**POP4, RNases MRP/P 32.9 kDa subunit in Saccharomyces cerevisiae**

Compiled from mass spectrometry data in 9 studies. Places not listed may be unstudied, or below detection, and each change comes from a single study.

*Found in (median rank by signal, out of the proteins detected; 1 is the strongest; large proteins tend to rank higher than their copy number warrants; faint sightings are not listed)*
cultured cells	rank 2300 of 4000 (6 studies, 590 to 3000)

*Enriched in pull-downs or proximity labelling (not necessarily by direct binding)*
FLAG-tagged Jlp2 pull-down vs HA-tagged Jlp2 control — anti-FLAG pull-downs from Saccharomyces cerevisiae cells — 120× (n=4)

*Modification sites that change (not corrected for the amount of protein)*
S53 phosphorylation (P38336): starvation vs exponential growth — Saccharomyces cerevisiae BY4741 cells — 33× higher (n=2)
S64 phosphorylation (P38336): nitrogen starvation vs exponential growth, wild type — Saccharomyces cerevisiae wild-type cells grown in synthetic dextrose complete medium — 1.9× lower (n=6)
T4 phosphorylation (P38336): nitrogen starvation vs exponential growth, wild type — Saccharomyces cerevisiae wild-type cells grown in synthetic dextrose complete medium — 2× lower (n=6)